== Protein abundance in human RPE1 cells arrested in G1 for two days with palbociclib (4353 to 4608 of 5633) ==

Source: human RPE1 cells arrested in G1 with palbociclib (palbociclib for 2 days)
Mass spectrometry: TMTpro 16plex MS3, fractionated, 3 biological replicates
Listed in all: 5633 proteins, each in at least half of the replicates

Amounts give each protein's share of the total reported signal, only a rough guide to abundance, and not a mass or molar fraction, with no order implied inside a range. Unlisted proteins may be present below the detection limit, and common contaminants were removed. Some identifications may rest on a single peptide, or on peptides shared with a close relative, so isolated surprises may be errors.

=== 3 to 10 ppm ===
ABLIM3 Actin-binding LIM protein 3
ACTBL2 Beta-actin-like protein 2
AGAP3 Arf-GAP with GTPase, ANK repeat and PH domain-containing protein 3
AKAP1 A-kinase anchor protein 1, mitochondrial
AKAP10 A-kinase anchor protein 10, mitochondrial
AKR1B10 Aldo-keto reductase family 1 member B10
ALDOC Fructose-bisphosphate aldolase C
ALS2 Alsin
AMD1 S-adenosylmethionine decarboxylase proenzyme
AMOTL1 Angiomotin-like protein 1
ANAPC2 Anaphase-promoting complex subunit 2
ARAP3 Arf-GAP with Rho-GAP domain, ANK repeat and PH domain-containing protein 3
ARHGEF18 Rho guanine nucleotide exchange factor 18
ATF2 Cyclic AMP-dependent transcription factor ATF-2
ATG101 Autophagy-related protein 101
AURKAIP1 Small ribosomal subunit protein mS38
B4GALT4 Beta-1,4-galactosyltransferase 4
BAG1 BAG family molecular chaperone regulator 1
BICC1 Protein bicaudal C homolog 1
BLOC1S3 Biogenesis of lysosome-related organelles complex 1 subunit 3
BOD1 Biorientation of chromosomes in cell division protein 1
BRD2 Bromodomain-containing protein 2
C2orf49 Ashwin
C6orf120 UPF0669 protein C6orf120
CACTIN Splicing factor Cactin
CASKIN2 Caskin-2
CCDC137 Coiled-coil domain-containing protein 137
CCDC186 Coiled-coil domain-containing protein 186
CCM2 Cerebral cavernous malformations 2 protein
CD81 CD81 antigen
CD99 CD99 antigen
CHCHD6 MICOS complex subunit MIC25
CHMP6 Charged multivesicular body protein 6
CINP Cyclin-dependent kinase 2-interacting protein
CLMP CXADR-like membrane protein
CLSTN2 Calsyntenin-2
CMC2 COX assembly mitochondrial protein 2 homolog
CNOT4 CCR4-NOT transcription complex subunit 4
COG1 Conserved oligomeric Golgi complex subunit 1
COL5A2 Collagen alpha-2(V) chain
CORO7 Coronin-7
CPNE2 Copine-2
CSPG4 Chondroitin sulfate proteoglycan 4
CST3 Cystatin-C
CUEDC2 CUE domain-containing protein 2
CUSTOS Protein CUSTOS
CXXC1 CXXC-type zinc finger protein 1
CYBC1 Cytochrome b-245 chaperone 1
DCXR L-xylulose reductase
DDX31 ATP-dependent DNA helicase DDX31
DHRS3 Short-chain dehydrogenase/reductase 3
DHX37 Probable ATP-dependent RNA helicase DHX37
DLC1 Rho GTPase-activating protein 7
DMAC2 Distal membrane-arm assembly complex protein 2
DNAJB14 DnaJ homolog subfamily B member 14
DPH2 2-(3-amino-3-carboxypropyl)histidine synthase subunit 2
DPP8 Dipeptidyl peptidase 8
DSC2 Desmocollin-2
DUS1L tRNA-dihydrouridine(16/17) synthase [NAD(P)(+)]-like
ECI1 Enoyl-CoA delta isomerase 1, mitochondrial
EEF1AKMT2 EEF1A lysine methyltransferase 2
ELP5 Elongator complex protein 5
EPHB2 Ephrin type-B receptor 2
ERCC3 General transcription and DNA repair factor IIH helicase/translocase subunit XPB
ESF1 ESF1 homolog
EXOSC1 Exosome complex component CSL4
EXOSC3 Exosome complex component RRP40
EXT2 Exostosin-2
FCHSD1 F-BAR and double SH3 domains protein 1
FHIP2B FHF complex subunit HOOK-interacting protein 2B
FHL1 Four and a half LIM domains protein 1
GALT Galactose-1-phosphate uridylyltransferase
GCAT 2-amino-3-ketobutyrate coenzyme A ligase, mitochondrial
GCC1 GRIP and coiled-coil domain-containing protein 1
GDE1 Glycerophosphodiester phosphodiesterase 1
GEMIN2 Gem-associated protein 2
GGPS1 Geranylgeranyl pyrophosphate synthase
GID4 Glucose-induced degradation protein 4 homolog
GLMN Glomulin
GNG2 Guanine nucleotide-binding protein G(I)/G(S)/G(O) subunit gamma-2
GNPAT Dihydroxyacetone phosphate acyltransferase
GSDMD Gasdermin-D
GSK3A Glycogen synthase kinase-3 alpha
GSTZ1 Maleylacetoacetate isomerase
GTF2H2 General transcription factor IIH subunit 2
GTPBP10 GTP-binding protein 10
HABP2 Factor VII-activating protease
HDDC3 Guanosine-3',5'-bis(diphosphate) 3'-pyrophosphohydrolase MESH1
HIGD1A HIG1 domain family member 1A, mitochondrial
HIKESHI Protein Hikeshi
HLTF Helicase-like transcription factor
HMG20A High mobility group protein 20A
HMGB3 High mobility group protein B3
HMGN3 High mobility group nucleosome-binding domain-containing protein 3
HTRA2 Serine protease HTRA2, mitochondrial
INTS14 Integrator complex subunit 14
IPO13 Importin-13
ITGBL1 Integrin beta-like protein 1
KCNN4 Intermediate conductance calcium-activated potassium channel protein 4
KIAA1143 Uncharacterized protein KIAA1143
KIF13B Kinesin-like protein KIF13B
KLC4 Kinesin light chain 4
KLHL9 Kelch-like protein 9
KRTCAP2 Dolichyl-diphosphooligosaccharide--protein glycosyltransferase subunit KCP2
LRCH4 Leucine-rich repeat and calponin homology domain-containing protein 4
LRRC1 Leucine-rich repeat-containing protein 1
LRRC8D Volume-regulated anion channel subunit LRRC8D
LYRM2 LYR motif-containing protein 2
LZTR1 Leucine-zipper-like transcriptional regulator 1
MAGI1 Membrane-associated guanylate kinase, WW and PDZ domain-containing protein 1
MALT1 Mucosa-associated lymphoid tissue lymphoma translocation protein 1
MANBA Beta-mannosidase
MCRIP1 Mapk-regulated corepressor-interacting protein 1
MDN1 Midasin
MEAF6 Chromatin modification-related protein MEAF6
MED17 Mediator of RNA polymerase II transcription subunit 17
MED23 Mediator of RNA polymerase II transcription subunit 23
MED27 Mediator of RNA polymerase II transcription subunit 27
MED29 Mediator of RNA polymerase II transcription subunit 29
METTL14 N(6)-adenosine-methyltransferase non-catalytic subunit METTL14
METTL16 RNA N(6)-adenosine-methyltransferase METTL16
METTL26 Methyltransferase-like 26
MGRN1 E3 ubiquitin-protein ligase MGRN1
MIDEAS Mitotic deacetylase-associated SANT domain protein
MINDY3 Ubiquitin carboxyl-terminal hydrolase MINDY-3
MLF2 Myeloid leukemia factor 2
MLYCD Malonyl-CoA decarboxylase, mitochondrial
MPV17L2 Mpv17-like protein 2
MTCL2 Microtubule cross-linking factor 2
MTFR1L Mitochondrial fission regulator 1-like
MTMR12 Myotubularin-related protein 12
MTRES1 Mitochondrial transcription rescue factor 1
MTRR Methionine synthase reductase
NACC2 Nucleus accumbens-associated protein 2
NAXD ATP-dependent (S)-NAD(P)H-hydrate dehydratase
NDC1 Nucleoporin NDC1
NDE1 Nuclear distribution protein nudE homolog 1
NDOR1 NADPH-dependent diflavin oxidoreductase 1
NDUFAF3 NADH dehydrogenase [ubiquinone] 1 alpha subcomplex assembly factor 3
NEK1 Serine/threonine-protein kinase Nek1
NOL3 Nucleolar protein 3
NOL8 Nucleolar protein 8
NOP9 Nucleolar protein 9
NR2C2AP Nuclear receptor 2C2-associated protein
NR3C1 Glucocorticoid receptor
NRBP2 Nuclear receptor-binding protein 2
NUDT19 Acyl-coenzyme A diphosphatase NUDT19
NUP35 Nucleoporin NUP35
NYAP1 Neuronal tyrosine-phosphorylated phosphoinositide-3-kinase adapter 1
OR14J1 Olfactory receptor 14J1
OSBPL2 Oxysterol-binding protein-related protein 2
PALMD Palmdelphin
PAM16 Mitochondrial import inner membrane translocase subunit TIM16
PARP12 Protein mono-ADP-ribosyltransferase PARP12
PCDHGA12 Protocadherin gamma-A12
PCYOX1L Prenylcysteine oxidase 1-like
PECR Peroxisomal trans-2-enoyl-CoA reductase
PFKFB1 6-phosphofructo-2-kinase/fructose-2,6-bisphosphatase 1
PHKB Phosphorylase b kinase regulatory subunit beta
PLA2G4A Cytosolic phospholipase A2
PLEKHA3 Pleckstrin homology domain-containing family A member 3
PLGRKT Plasminogen receptor (KT)
PNKP Bifunctional polynucleotide phosphatase/kinase
POGZ Pogo transposable element with ZNF domain
POLD2 DNA polymerase delta subunit 2
POP7 Ribonuclease P protein subunit p20
PPFIA3 Liprin-alpha-3
PPHLN1 Periphilin-1
PPP1R11 E3 ubiquitin-protein ligase PPP1R11
PRKCD Protein kinase C delta type
PSEN1 Presenilin-1
PSMG2 Proteasome assembly chaperone 2
PTBP3 Polypyrimidine tract-binding protein 3
PTGR3 Prostaglandin reductase 3
PTPRK Receptor-type tyrosine-protein phosphatase kappa
PUM2 Pumilio homolog 2
PUS7L Pseudouridylate synthase PUS7L
QPCTL Glutaminyl-peptide cyclotransferase-like protein
RAB24 Ras-related protein Rab-24
RAB4B Ras-related protein Rab-4B
RABAC1 Prenylated Rab acceptor protein 1
RBIS Ribosomal biogenesis factor
RBMS1 RNA-binding motif, single-stranded-interacting protein 1
RBMS3 RNA-binding motif, single-stranded-interacting protein 3
RIDA 2-iminobutanoate/2-iminopropanoate deaminase
RIOK2 Serine/threonine-protein kinase RIO2
RNASEH2B Ribonuclease H2 subunit B
RNF126 E3 ubiquitin-protein ligase RNF126
RNF2 E3 ubiquitin-protein ligase RING2
ROBO1 Roundabout homolog 1
RPRD1A Regulation of nuclear pre-mRNA domain-containing protein 1A
RPRD2 Regulation of nuclear pre-mRNA domain-containing protein 2
SARAF Store-operated calcium entry-associated regulatory factor
SCAF1 Splicing factor, arginine/serine-rich 19
SDC1 Syndecan-1
SGPP1 Sphingosine-1-phosphate phosphatase 1
SH3BP5L SH3 domain-binding protein 5-like
SLC33A1 Acetyl-coenzyme A transporter 1
SMARCAD1 SWI/SNF-related matrix-associated actin-dependent regulator of chromatin subfamily A containing DEAD/H box 1
SNUPN Snurportin-1
SP110 Sp110 nuclear body protein
SPRYD7 SPRY domain-containing protein 7
SRSF4 Serine/arginine-rich splicing factor 4
STX17 Syntaxin-17
SUDS3 Sin3 histone deacetylase corepressor complex component SDS3
SULF1 Extracellular sulfatase Sulf-1
SYPL1 Synaptophysin-like protein 1
TAOK2 Serine/threonine-protein kinase TAO2
TBC1D17 TBC1 domain family member 17
TBC1D8B TBC1 domain family member 8B
TCF20 Transcription factor 20
TEAD1 Transcriptional enhancer factor TEF-1
TERF2IP Telomeric repeat-binding factor 2-interacting protein 1
THG1L Probable tRNA(His) guanylyltransferase
TIMM21 Mitochondrial import inner membrane translocase subunit Tim21
TK1 Thymidine kinase, cytosolic
TMEM115 Transmembrane protein 115
TMEM165 Putative divalent cation/proton antiporter TMEM165
TMEM65 Transmembrane protein 65
TMEM70 Transmembrane protein 70, mitochondrial
TNRC6B Trinucleotide repeat-containing gene 6B protein
TRAPPC2L Trafficking protein particle complex subunit 2-like protein
TRIM33 E3 ubiquitin-protein ligase TRIM33
TRMT1L tRNA (guanine(27)-N(2))-dimethyltransferase
TSC22D1 TSC22 domain family protein 1
TSPAN14 Tetraspanin-14
UBE2G2 Ubiquitin-conjugating enzyme E2 G2
UBL4A Ubiquitin-like protein 4A
UBL7 Ubiquitin-like protein 7
UBR7 Putative E3 ubiquitin-protein ligase UBR7
UEVLD Ubiquitin-conjugating enzyme E2 variant 3
URB1 Nucleolar pre-ribosomal-associated protein 1
USP34 Ubiquitin carboxyl-terminal hydrolase 34
UXS1 UDP-glucuronic acid decarboxylase 1
UXT Protein UXT
VIRMA Protein virilizer homolog
VPS52 Vacuolar protein sorting-associated protein 52 homolog
VWA5B1 von Willebrand factor A domain-containing protein 5B1
WASF1 Actin-binding protein WASF1
WDR55 WD repeat-containing protein 55
WDR7 WD repeat-containing protein 7
WDR87 WD repeat-containing protein 87
WIPF2 WAS/WASL-interacting protein family member 2
XPNPEP3 Xaa-Pro aminopeptidase 3
YIPF6 Protein YIPF6
YJU2 Splicing factor YJU2
ZBTB38 Zinc finger and BTB domain-containing protein 38
ZCCHC8 Zinc finger CCHC domain-containing protein 8
ZDHHC21 Palmitoyltransferase ZDHHC21
ZFYVE1 Zinc finger FYVE domain-containing protein 1
ZFYVE19 Abscission/NoCut checkpoint regulator
ZNF706 Zinc finger protein 706
ZNHIT6 Box C/D snoRNA protein 1
ZNRD2 Protein ZNRD2
ZWILCH Protein zwilch homolog
ZYG11B Protein zyg-11 homolog B